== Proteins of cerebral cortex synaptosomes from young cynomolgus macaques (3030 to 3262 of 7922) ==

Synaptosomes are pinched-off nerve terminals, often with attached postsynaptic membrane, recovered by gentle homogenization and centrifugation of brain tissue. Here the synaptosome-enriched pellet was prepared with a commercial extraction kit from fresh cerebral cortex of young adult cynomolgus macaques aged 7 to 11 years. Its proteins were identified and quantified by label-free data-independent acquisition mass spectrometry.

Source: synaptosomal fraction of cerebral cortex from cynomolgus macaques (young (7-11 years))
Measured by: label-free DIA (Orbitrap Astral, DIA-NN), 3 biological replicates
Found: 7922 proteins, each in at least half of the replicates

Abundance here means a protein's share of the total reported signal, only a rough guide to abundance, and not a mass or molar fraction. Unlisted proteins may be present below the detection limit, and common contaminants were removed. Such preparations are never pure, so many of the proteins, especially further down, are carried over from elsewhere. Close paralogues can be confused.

rank	symbol	accession	name	abundance (ppm)
3030	MTURN	A0A7N9C985	Maturin	28
3031	RAC1	I7GEN1	Ras-related C3 botulinum toxin substrate 1	28
3032	TNFAIP8L1	A0A7N9CQF4	Tumor necrosis factor alpha-induced protein 8-like protein 1	28
3033	SLC25A18	A0A7N9DHJ0	Solute carrier family 25 member 18	28
3034	ACSL1	A0A2K5WU34	Long-chain-fatty-acid--CoA ligase	28
3035	LSM7	A0A2K5VN91	LSM7 homolog, U6 small nuclear RNA and mRNA degradation associated	28
3036	ISOC1	A0A2K5VIT7	Isochorismatase domain-containing protein 1	28
3037	A0A7N9D2H3	A0A7N9D2H3	glutathione transferase	28
3038	PLEKHA2	G7PD77	Pleckstrin homology domain containing A2	28
3039	ABHD12	Q4R766	Lysophosphatidylserine lipase ABHD12	28
3040	SERPINE2	G7PK70	Serpin family E member 2	28
3041	RAPGEF5	A0A2K5TZI8	Rap guanine nucleotide exchange factor 5	28
3042	VPS4B	A0A2K5VZL5	vesicle-fusing ATPase	28
3043	SYNJ2BP	A0A2K5TTB8	Synaptojanin 2 binding protein	28
3044	LYRM7	A0A2K5V8X1	Complex III assembly factor LYRM7	28
3045	FKBP5	G7P3A6	peptidylprolyl isomerase	28
3046	RPL15	Q4R5B2	Large ribosomal subunit protein eL15	28
3047	TRAPPC14	A0A2K5UVJ6	Trafficking protein particle complex subunit 14	28
3048	AGTPBP1	G7PSM2	Cytosolic carboxypeptidase 1	28
3049	PLCL2	A0A2K5X8V2	Phosphoinositide phospholipase C	28
3050	FGF12	G7NYQ4	Fibroblast growth factor	28
3051	ACBD6	G7NXI6	Acyl-CoA-binding domain-containing protein 6	28
3052	SLC30A9	G7P5H4	Proton-coupled zinc antiporter SLC30A9, mitochondrial	28
3053	SERGEF	A0A7N9IBC5	Secretion regulating guanine nucleotide exchange factor	28
3054	THOP1	A0A2K5W2Z1	Thimet oligopeptidase	28
3055	PAPSS1	A0A2K5V4J6	3'-phosphoadenosine 5'-phosphosulfate synthase 1	28
3056	A0A2K5UVV3	A0A2K5UVV3	Amyloid beta precursor protein binding family A member 1	28
3057	PSME2	A0A2K5U5Y1	Proteasome activator complex subunit 2	28
3058	TBC1D22B	Q95LL3	TBC1 domain family member 22B	28
3059	DGLUCY	A0A2K5UUX8	D-glutamate cyclase	28
3060	LPP	A0A2K5WWI5	LIM domain containing preferred translocation partner in lipoma	28
3061	OS9	A0A2K5TS93	Endoplasmic reticulum lectin	28
3062	TMED2	Q4R5D1	Brain cDNA, clone: QnpA-20914, similar to human coated vesicle membrane protein (RNP24)	28
3063	HP1BP3	A0A7N9CGU5	Heterochromatin protein 1-binding protein 3	28
3064	ENPP6	A0A7N9C8T8	glycerophosphocholine cholinephosphodiesterase	28
3065	SNRPC	A0A7N9D8L1	U1 small nuclear ribonucleoprotein C	27
3066	ADAR	A0A2K5W979	Adenosine deaminase RNA specific	27
3067	CSNK1A1	A0A2K5VAN7	non-specific serine/threonine protein kinase	27
3068	RAB33A	G7Q3N9	RAB33A, member RAS oncogene family	27
3069	VARS1	A0A2K5U944	Valine--tRNA ligase	27
3070	SRGAP2	A0A2K5WET0	SLIT-ROBO Rho GTPase-activating protein 2	27
3071	A0A2K5W554	A0A2K5W554	Transmembrane protein 126B	27
3072	TRAPPC13	A0A2K5X667	Trafficking protein particle complex subunit 13	27
3073	GAA	A0A2K5VE94	Lysosomal alpha-glucosidase	27
3074	RNF41	G7PIG9	E3 ubiquitin-protein ligase NRDP1	27
3075	SAMD14	A0A2K5VUF0	Sterile alpha motif domain containing 14	27
3076	TUBG2	I7GKF6	Tubulin gamma chain	27
3077	ILDR2	A0A2K5U0T9	Immunoglobulin like domain containing receptor 2	27
3078	PTPN4	G7PN58	Tyrosine-protein phosphatase non-receptor type	27
3079	IDE	A0A2K5TUD2	Insulin degrading enzyme	27
3080	GGCX	G7PMM1	Vitamin K-dependent gamma-carboxylase	27
3081	FGF2	A0A2K5U809	Fibroblast growth factor	27
3082	A0A2K5V1N7	A0A2K5V1N7	Splicing factor U2AF 35 kDa subunit	27
3083	RRAS2	A0A2K5WCS3	RAS related 2	27
3084	SLC38A1	A0A2K5UET8	Solute carrier family 38 member 1	27
3085	SYNGR2	A0A2K5W5H8	Synaptogyrin 2	27
3086	BAG3	A0A2K5VAY0	BAG cochaperone 3	27
3087	PALS1	A0A2K5UDI3	Protein PALS1	27
3088	UMPS	A0A2K5TYP5	Uridine 5'-monophosphate synthase	27
3089	ARL6IP4	A0A2K5WGU0	ADP-ribosylation factor-like protein 6-interacting protein 4	27
3090	VPS33A	A0A2K5UHN7	Vacuolar protein sorting-associated protein 33A	27
3091	CDK14	A0A2K5VRA3	Cyclin-dependent kinase 14	27
3092	AARS2	A0A2K5U1E1	Alanine--tRNA ligase	27
3093	PRDX4	A0A2K5TRG5	thioredoxin-dependent peroxiredoxin	27
3094	ITGB1	A0A7N9D0D7	Integrin beta	27
3095	HOMER2	A0A2K5VNX1	Homer scaffold protein 2	27
3096	TCAF1	A0A2K5VXI4	TRPM8 channel associated factor 1	27
3097	COPB2	Q4R4I8	Coatomer subunit beta'	27
3098	ZDHHC5	A0A2K5UWE7	Palmitoyltransferase	27
3099	PSD	G7PDU6	Pleckstrin and Sec7 domain containing	27
3100	PSMD5	Q5IFJ8	26S proteasome non-ATPase regulatory subunit 5	27
3101	A0A2K5UPJ9	A0A2K5UPJ9	Small ribosomal subunit protein mS35 mitochondrial conserved domain-containing protein	27
3102	NEU1	G8F3W3	Sialidase-1	27
3103	MCFD2	A0A7N9CVF0	Multiple coagulation factor deficiency 2, ER cargo receptor complex subunit	27
3104	LRFN2	Q9BE71	Leucine-rich repeat and fibronectin type-III domain-containing protein 2	27
3105	FNBP1L	A0A7N9IGW9	Formin-binding protein 1-like	27
3106	NDUFV3	A0A2K5VMZ4	NADH dehydrogenase [ubiquinone] flavoprotein 3, mitochondrial	27
3107	MGRN1	A0A2K5UVY8	E3 ubiquitin-protein ligase	27
3108	ARFGEF2	A0A2K5TVR7	ADP ribosylation factor guanine nucleotide exchange factor 2	27
3109	STX4	A0A2K5VS11	Syntaxin 4	27
3110	MRPL22	A0A7N9CCE6	Large ribosomal subunit protein uL22m	27
3111	STIM2	A0A2K5X1T5	Stromal interaction molecule 2	27
3112	TIMM21	A0A2K5UW47	Mitochondrial import inner membrane translocase subunit Tim21	27
3113	HOGA1	A0A2K5W8D4	4-hydroxy-2-oxoglutarate aldolase, mitochondrial	27
3114	NT5C	A0A2K5UND5	5', 3'-nucleotidase, cytosolic	27
3115	PRPS2	Q4R4R7	Ribose-phosphate pyrophosphokinase 2	27
3116	MRTFA	A0A2K5WU29	Myocardin related transcription factor A	27
3117	HDAC11	Q9GKU5	Histone deacetylase 11	27
3118	RBMXL1	A0A7N9CMX5	RBMX like 1	27
3119	GLYCTK	Q9BE01	Glycerate kinase	27
3120	ITGAM	A0A2K5UU26	Integrin subunit alpha M	27
3121	TGOLN2	A0A7N9D1C5	Trans-golgi network protein 2	27
3122	ALDH18A1	A0A7N9C918	Delta-1-pyrroline-5-carboxylate synthase	27
3123	APLP2	G7PPP9	Amyloid beta precursor like protein 2	27
3124	DDX39B	I7GNL2	Spliceosome RNA helicase DDX39B	27
3125	SORCS3	A0A2K5VKD6	Sortilin related VPS10 domain containing receptor 3	27
3126	ABCB8	A0A2K5TL14	Mitochondrial potassium channel ATP-binding subunit	27
3127	ITGB5	A0A2K5UEB4	Integrin beta	27
3128	RAB26	A0A2K5VRY5	RAB26, member RAS oncogene family	27
3129	ANKRD16	A0A2K5VZV8	Ankyrin repeat domain 16	27
3130	EML2	A0A7N9DHZ8	EMAP like 2	27
3131	NCLN	A0A7N9C8W8	Nicalin	26
3132	A0A2K5TZ49	A0A2K5TZ49	Serine/threonine-protein phosphatase 2A 56 kDa regulatory subunit	26
3133	MRPL44	A0A2K5TJD6	Large ribosomal subunit protein mL44	26
3134	GATAD2A	A0A2K5TY10	GATA-type domain-containing protein	26
3135	PICK1	Q4R7Q5	PRKCA-binding protein	26
3136	AKT3	A0A2K5V8I8	non-specific serine/threonine protein kinase	26
3137	FHIP2A	A0A2K5TMG4	FHF complex subunit HOOK interacting protein 2A	26
3138	FAM107A	I7GJZ6	Actin-associated protein FAM107A	26
3139	NPY	A0A7N9D3V7	Neuropeptide Y	26
3140	HECTD4	A0A2K5U0B7	HECT domain E3 ubiquitin protein ligase 4	26
3141	MCUR1	A0A7N9CGY0	Mitochondrial calcium uniporter regulator 1	26
3142	ADHFE1	A0A2K5ULA3	Hydroxyacid-oxoacid transhydrogenase, mitochondrial	26
3143	DNAJC10	A0A2K5V6Y6	DnaJ homolog subfamily C member 10	26
3144	C8orf82	A0A2K5UXT8	Chromosome 8 open reading frame 82	26
3145	CHMP7	A0A2K5UUP5	Charged multivesicular body protein 7	26
3146	PMM1	Q4R4J4	Phosphomannomutase	26
3147	PHKG1	A0A7N9DA37	phosphorylase kinase	26
3148	PARK2	B8YGJ6	E3 ubiquitin-protein ligase parkin	26
3149	KPNA3	I7GIR2	Importin subunit alpha	26
3150	GK	A0A2K5TMQ5	glycerol kinase	26
3151	HARS2	A0A2K5W7T9	histidine--tRNA ligase	26
3152	AP3M1	A0A2K5VTF2	AP-3 complex subunit mu-1	26
3153	A0A7N9C6Z7	A0A7N9C6Z7	CAP-Gly domain-containing protein	26
3154	ISYNA1	Q4R6E3	Inositol-3-phosphate synthase 1	26
3155	PPIL3	A0A2K5WNT8	Peptidyl-prolyl cis-trans isomerase	26
3156	SDHC	A0A2K5VYJ1	Succinate dehydrogenase cytochrome b560 subunit, mitochondrial	26
3157	TIMP2	A0A7N9IHL8	Metalloproteinase inhibitor 2	26
3158	A0A2K5WKZ6	A0A2K5WKZ6	Uncharacterized protein	26
3159	CD46	A0A2K5WCS2	Membrane cofactor protein	26
3160	A0A7N9CR25	A0A7N9CR25	Protein S100	26
3161	AACS	Q9N0E1	Acetoacetyl-CoA synthetase	26
3162	SWAP70	A0A2K5VAX3	Switching B cell complex subunit SWAP70	26
3163	TBCK	A0A2K5TM65	TBC1 domain containing kinase	26
3164	BABAM2	A0A7N9CLQ8	BRISC and BRCA1-A complex member 2	26
3165	IQGAP1	A0A2K5VLI7	IQ motif containing GTPase activating protein 1	26
3166	GTF2I	A0A2K5UWI4	General transcription factor IIi	26
3167	SPP1	G7P5W1	Secreted phosphoprotein 1	26
3168	PLEKHA5	A0A7N9D8V4	Pleckstrin homology domain containing A5	26
3169	EIF3D	Q4R8R4	Eukaryotic translation initiation factor 3 subunit D	26
3170	DMXL1	A0A7N9CXR3	Dmx like 1	26
3171	DSP	A0A2K5UYW3	Desmoplakin	26
3172	DENND4B	A0A2K5TM71	DENN domain containing 4B	26
3173	PPP6R2	A0A2K5W6N3	Protein phosphatase 6 regulatory subunit 2	26
3174	ARHGEF9	A0A2K5U923	Rho guanine nucleotide exchange factor 9	26
3175	CD2AP	A0A2K5W177	CD2 associated protein	26
3176	ELMOD1	A0A2K5WX49	ELMO domain containing 1	26
3177	TMEM63C	A0A2K5WA11	Transmembrane protein 63C	26
3178	REEP1	A0A7N9IHH4	Receptor expression-enhancing protein	26
3179	CCDC85A	A0A7N9CJG6	Coiled-coil domain containing 85A	26
3180	CLVS2	Q95KF7	Clavesin-2	26
3181	RABEPK	A0A2K5VXL2	Rab9 effector protein with kelch motifs	26
3182	TCEAL4	A0A2K5WTB8	Transcription elongation factor A like 4	26
3183	ANKRD46	G7PCF4	Ankyrin repeat domain 46	26
3184	DPM1	A0A2K5W3B5	Dolichol-phosphate mannosyltransferase subunit 1	26
3185	GABRA3	G7Q1Y0	Gamma-aminobutyric acid type A receptor subunit alpha3	26
3186	WFS1	A0A2K5X0D0	Wolframin ER transmembrane glycoprotein	26
3187	A0A7N9IG26	A0A7N9IG26	DH domain-containing protein	26
3188	BBOX1	A0A2K5VJL2	gamma-butyrobetaine dioxygenase	26
3189	EXD2	A0A2K5WW45	Exonuclease 3'-5' domain containing 2	26
3190	PGBD5	A0A2K5U848	PiggyBac transposable element derived 5	26
3191	SPECC1L	A0A2K5UZ70	Cytospin-A	26
3192	PROM1	A0A2K5VIM5	Prominin 1	26
3193	RNF7	A0A7N9CCY2	Ring finger protein 7	26
3194	ZNF654	A0A2K5WV74	Zinc finger protein 654	26
3195	TMEM35A	Q4R5F4	Novel acetylcholine receptor chaperone	26
3196	PUF60	A0A2K5VG57	Poly(U)-binding-splicing factor PUF60	26
3197	MRPL54	A0A2K5W963	Large ribosomal subunit protein mL54	25
3198	CSNK1E	G7PFF2	non-specific serine/threonine protein kinase	25
3199	QARS1	G7NXU7	glutamine--tRNA ligase	25
3200	PHKB	A0A2K5VGD8	Phosphorylase b kinase regulatory subunit	25
3201	SEL1L	A0A2K5TQI7	SEL1L adaptor subunit of ERAD E3 ubiquitin ligase	25
3202	GLCCI1	A0A2K5WLU8	Glucocorticoid induced 1	25
3203	DCAKD	A0A7N9IEJ5	Dephospho-CoA kinase domain-containing protein	25
3204	UBTD1	A0A7N9CDP2	Ubiquitin domain-containing protein 1	25
3205	MRPS11	A0A2K5U9K8	Mitochondrial ribosomal protein S11	25
3206	PDZD11	A0A2K5W5P7	PDZ domain-containing protein 11	25
3207	TMEM245	A0A2K5UKF6	Transmembrane protein 245	25
3208	GHDC	A0A2K5U769	GH3 domain containing	25
3209	TECPR2	A0A2K5TLS6	Tectonin beta-propeller repeat containing 2	25
3210	SGSM1	A0A2K5UJ30	Small G protein signaling modulator 1	25
3211	PLCL1	A0A2K5WPE8	Phosphoinositide phospholipase C	25
3212	PCDHGA10	A0A7N9D1C8	Protocadherin gamma subfamily A, 10	25
3213	PLCD1	A0A2K5X0S3	Phosphoinositide phospholipase C	25
3214	PEX5	A0A2K5U2U0	Peroxisomal targeting signal 1 receptor	25
3215	A0A7N9CWV9	A0A7N9CWV9	Uncharacterized protein	25
3216	A0A7N9CF00	A0A7N9CF00	Vitamin K epoxide reductase domain-containing protein	25
3217	ADGRB1	A0A2K5V0W5	Adhesion G protein-coupled receptor B1	25
3218	ALAD	Q60HH9	Delta-aminolevulinic acid dehydratase	25
3219	LRRC20	A0A2K5VXB7	Leucine rich repeat containing 20	25
3220	CAND2	A0A2K5VLL7	Cullin associated and neddylation dissociated 2 (putative)	25
3221	CCDC180	A0A2K5V4X2	Coiled-coil domain containing 180	25
3222	MEX3A	A0A2K5X937	Mex-3 RNA binding family member A	25
3223	SLC15A2	A0A2K5V075	Solute carrier family 15 member 2	25
3224	CRABP1	A0A7N9D888	Cellular retinoic acid-binding protein 1	25
3225	SLC25A24	A0A2K5VS08	Solute carrier family 25 member 24	25
3226	BPGM	Q4R6L7	Bisphosphoglycerate mutase	25
3227	DGUOK	G7PMI3	Deoxyguanosine kinase	25
3228	A0A7N9CAA9	A0A7N9CAA9	UBC core domain-containing protein	25
3229	TRAPPC1	G7PTJ7	Trafficking protein particle complex subunit	25
3230	HECW2	A0A2K5WFN1	HECT-type E3 ubiquitin transferase	25
3231	GLYR1	A0A2K5V2N1	Cytokine-like nuclear factor N-PAC	25
3232	A0A7N9D3N7	A0A7N9D3N7	DZF domain-containing protein	25
3233	SYT11	A0A2K5X3X0	Synaptotagmin 11	25
3234	GAB1	G7P6C4	GRB2 associated binding protein 1	25
3235	G7PC71	G7PC71	ubiquitinyl hydrolase 1	25
3236	ACSL4	G7Q3G4	long-chain-fatty-acid--CoA ligase	25
3237	EPHB6	A0A2K5X5C5	EPH receptor B6	25
3238	SCN4B	A0A7N9D643	Sodium voltage-gated channel beta subunit 4	25
3239	EXOC6B	A0A7N9CB83	Exocyst complex component	25
3240	FCER1G	Q8SPW1	High affinity immunoglobulin epsilon receptor subunit gamma	25
3241	PMP2	A0A7N9IHI1	Myelin P2 protein	25
3242	DSCAM	A0A2K5V869	DS cell adhesion molecule	25
3243	PALLD	A0A2K5TUZ8	Palladin, cytoskeletal associated protein	25
3244	FGFR3	A0A2K5V1U0	Fibroblast growth factor receptor	25
3245	NHLRC3	G7PW25	NHL repeat containing 3	25
3246	GPRIN3	A0A7N9D1F2	GPRIN family member 3	25
3247	EIF2B3	Q4R6T3	Translation initiation factor eIF2B subunit gamma	25
3248	DDHD1	A0A2K5TQV5	DDHD domain containing 1	25
3249	WDR17	A0A2K5VIS1	WD repeat domain 17	25
3250	SEPTIN14	A0A2K5VSI1	Septin	25
3251	DMAC1	A0A2K5VPT8	Distal membrane arm assembly component 1	25
3252	KCND3	G7NW61	Potassium voltage-gated channel subfamily D member 3	25
3253	CMBL	G7P784	Carboxymethylenebutenolidase homolog	25
3254	SHMT1	A0A2K5WHN6	Serine hydroxymethyltransferase	25
3255	THEM6	A0A7N9IE83	Protein THEM6	25
3256	AASDHPPT	A0A2K5WSP8	L-aminoadipate-semialdehyde dehydrogenase-phosphopantetheinyl transferase	25
3257	STAMBPL1	A0A7N9CGS2	STAM binding protein like 1	25
3258	RPL37A	A0A7N9D9L4	60S ribosomal protein L37a	25
3259	FBF1	A0A2K5UAW1	Fas binding factor 1	25
3260	ABCB6	A0A2K5VM96	ATP-binding cassette sub-family B member 6	25
3261	SDSL	A0A2K5U225	L-serine ammonia-lyase	25
3262	BMERB1	G7Q0J6	BMERB domain containing 1	25